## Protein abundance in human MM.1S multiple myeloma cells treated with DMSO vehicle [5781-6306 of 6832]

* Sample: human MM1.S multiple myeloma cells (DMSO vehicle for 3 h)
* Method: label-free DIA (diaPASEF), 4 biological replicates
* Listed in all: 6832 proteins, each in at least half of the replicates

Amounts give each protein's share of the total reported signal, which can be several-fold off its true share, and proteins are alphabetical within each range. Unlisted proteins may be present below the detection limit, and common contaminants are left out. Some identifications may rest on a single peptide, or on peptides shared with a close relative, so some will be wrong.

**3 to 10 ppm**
* ABCD1
* ABITRAM
* ACD
* ACTN2
* ADAT2
* ADAT3
* ADCY7
* ADGRG1
* AFMID
* AGA
* AGAP3
* AGFG2
* AGL
* AKTIP
* AMMECR1
* ANKIB1
* ANKRD12
* ANKRD16
* ANKRD40
* ANKRD49
* ANKRD52
* ANO10
* AP4S1
* AP5Z1
* APBA2
* ARHGAP35
* ARL14EP
* ARL5A
* ASPM
* ATE1
* ATF6
* ATF6B
* ATG12
* ATG4C
* ATP5MC1/ATP5MC3/ATP5MC2
* ATRN
* ATXN1
* AUTS2
* BACH1
* BAHD1
* BANP
* BAP1
* BCAP29
* BCL9L
* BICRA
* BLTP3B
* BOLA1
* BORCS8
* BPTF
* BRF1
* BRMS1L
* BSPRY
* BTN3A1
* C1orf226
* C2CD2L
* C3orf38
* C4A
* C6orf120
* CABIN1
* CAMLG
* CASK
* CCDC61
* CCDC71L
* CCDC88C
* CCNC
* CCNL2
* CCNY
* CCP110
* CD300A
* CDC42BPA
* CDC42SE1
* CDH2
* CDK2AP1/CDK2AP2
* CDR2
* CENATAC
* CENPL
* CENPT
* CENPV
* CEP63
* CHKB
* CHN2
* CHRM3
* CHST15
* CHSY1
* CHURC1
* CISD3
* CKAP2
* CLSPN
* CMIP
* CMTR2
* CNNM4
* CNST
* COP1
* CRACR2A
* CRELD1
* CTU1
* DAPK1
* DCAF15
* DDX28
* DENND1A
* DENND5B
* DENND6A
* DEPDC5
* DERL2
* DGAT1
* DGKZ
* DHRS1
* DHX37
* DMD
* DNAJC16
* DNAJC30
* DOCK11
* DPH3
* DPH6
* DPP8
* DTNA
* DUSP3
* DVL3
* E2F3
* EBAG9
* EDRF1
* EEF1AKMT4
* EHHADH
* EIF4EBP2
* ELK3
* ELOA
* ENOSF1
* EP400
* EPC1
* EPG5
* EPN2
* ERCC3
* ERCC5
* ERCC6
* ESRRA
* ETS1
* ETV3
* EURL
* EXOC6B
* F8A1
* FAM111A
* FAM168A
* FAM169A
* FAM177A1
* FAM193A
* FAM53C
* FAM76A
* FBH1
* FBXO28
* FBXO30
* FBXO38
* FBXW9
* FCF1
* FGF2
* FITM2
* FKBPL
* FLCN
* FLVCR1
* FN1
* FNDC3A
* FOCAD
* FOXJ3
* FRA10AC1
* FSAF1
* FUNDC1
* GAS7
* GATAD1
* GBA2
* GDAP1
* GEMIN7
* GEN1
* GET1
* GFRA1
* GKAP1
* GLRX2
* GMIP
* GNL3L
* GORAB
* GPANK1
* GPAT4
* GPATCH2
* GPR180
* GRPEL2
* GSE1
* GSN
* GSTCD
* H3C1
* H3C15
* H6PD
* HABP4
* HAUS3
* HAUS6
* HAUS7
* HAUS8
* HDAC8
* HDGFL3
* HERC1
* HEXD
* HMBOX1
* HMOX1
* HPS5
* IDNK
* IFNAR1
* IFRD2
* IGFLR1
* IKBIP
* IKBKE
* IL4I1
* ILRUN
* INAVA
* INO80B
* INPP1
* INTS12
* IP6K1
* IRF9
* ITPRID2
* JADE1
* JUND
* KANK2
* KANSL1
* KANSL2
* KBTBD4
* KDF1
* KDM6A
* KHNYN
* KIAA0319L
* KIFAP3
* KIFC3
* KLHDC10
* KLHDC3
* KLHL11
* KLHL22
* KMT2A
* LIMD2
* LIPE
* LLGL1
* LMBRD1
* LMTK2
* LPGAT1
* LRRC14
* LRRC8C
* LRRC8D
* MAGED1
* MAGI2
* MAML2
* MAP2
* MAP2K5
* MAPK12
* MAPKAP1
* MARF1
* MASTL
* MAZ
* MBIP
* MCRS1
* MCUR1
* MDFIC
* MEA1
* MED22
* MED29
* METAP1D
* METTL18
* MFSD6
* MGA
* MGARP
* MICU1
* MID1
* MIDEAS
* MINDY2
* MINK1
* MIS18A
* MKNK1
* MLLT10
* MNT
* MORF4L2
* MOV10
* MTG2
* MTHFSD
* MYBL2
* MYC
* NARF
* NAV1
* NAXD
* NCAM1
* NCF4
* NFATC3
* NFKBIA
* NFKBIL1
* NIPA1
* NME7
* NOMO1
* NOTCH1
* NOTCH2
* NPEPL1
* NSMAF
* NUBPL
* NUDT18
* NUMB
* OBI1
* ORMDL1
* ORMDL3
* P2RX5
* PAPSS2
* PARS2
* PASK
* PBX1
* PCGF1
* PCGF6
* PDE3B
* PDE7A
* PEA15
* PECAM1
* PGPEP1
* PHF20L1
* PHF21A
* PHYHIP
* PIGBOS1
* PIMREG
* PISD
* PKN2
* PLCB3
* PLCD1
* PLEKHF2
* PLOD2
* PLPP1
* PLSCR1
* PLXNA1
* POC5
* POLL
* POLR3H
* PPM1H
* PPP1R12B
* PPP1R3D
* PRKRIP1
* PSTPIP2
* PTPMT1
* PXK
* PXMP4
* PXN
* QPCTL
* RAB11FIP5
* RAB33B
* RAB3D
* RABL2A/RABL2B
* RAD17
* RAD51
* RALGAPB
* RANBP6
* RBCK1
* RBL2
* RBSN
* RCCD1
* RCHY1
* RFC1
* RFK
* RGN
* RHBDD1
* RIC1
* RICTOR
* RINL
* RIPK3
* RNF115
* RNF167
* RNF168
* RNF4
* RNF5
* RNPC3
* ROBO1
* RPAIN
* RPP21
* RPS6KB2
* RRAS
* RTP4
* RUNX1
* RYBP
* SARM1
* SCAP
* SECISBP2L
* SEMA4B
* SENP7
* SERGEF
* SERPINI1
* SF3B5
* SFT2D2
* SH2D3C
* SH3RF3
* SHARPIN
* SIKE1
* SINHCAF
* SIRT3
* SLC10A7
* SLC25A25
* SLC25A32
* SLC25A44
* SLC25A53
* SLC26A2
* SLC30A5
* SLC31A1
* SLC35B1
* SLC35D1
* SLC35F2
* SLC38A7
* SLC39A7
* SLC41A3
* SMAD5
* SMARCAL1
* SMIM11
* SMIM12
* SMIM26
* SMPD1
* SMYD2
* SNX11
* SOS1
* SP110
* SPDL1
* SPHK2
* SPOP
* SSR2
* ST7
* STAB2
* STAP1
* STK32C
* STN1
* SUN1
* SUOX
* SUV39H2
* SVBP
* SYNJ1
* TAB2
* TANGO2
* TAX1BP1
* TBPL1
* TCEA2
* TCEAL5/TCEAL6/TCEAL3
* TCF20
* TCF4
* TENT2
* TENT4B
* TEX2
* TFEB
* TIPIN
* TLNRD1
* TMBIM4
* TMED3
* TMEM106C
* TMEM120A
* TMEM129
* TMEM147
* TMEM245
* TMEM62
* TMEM63B
* TMEM87B
* TMEM9B
* TNFRSF10A
* TNFRSF13B
* TNFRSF14
* TNRC6A
* TOMM7
* TOP3A
* TOP3B
* TP53BP2
* TRAFD1
* TRAM2
* TREML2
* TRIM11
* TRIM32
* TRIM38
* TRIP6
* TRMT2B
* TRPV2
* TSEN2
* TSPYL1
* TTC14
* TTC17
* TTC33
* TTC5
* TTF2
* TUBGCP6
* TUFT1
* TUT1
* TWSG1
* UBAC2
* UBE2E3
* UBE2W
* UBN2
* UBR3
* ULK3
* UNC50
* USP1
* USP22
* USP33
* USP34
* USP9Y
* UTRN
* UXS1
* VAMP4
* VPS37C
* VSIR
* WDR41
* WDR53
* WDR62
* WDR7
* WDTC1
* WRAP73
* WRN
* WWC1
* XPR1
* YAF2
* YEATS2
* YJU2B
* ZBTB14
* ZBTB2
* ZBTB21
* ZDHHC3
* ZER1
* ZFAND2B
* ZHX2
* ZKSCAN1
* ZMYM2
* ZMYM4
* ZNF106
* ZNF22
* ZNF281
* ZNF318
* ZNF511
* ZNF574
* ZNF787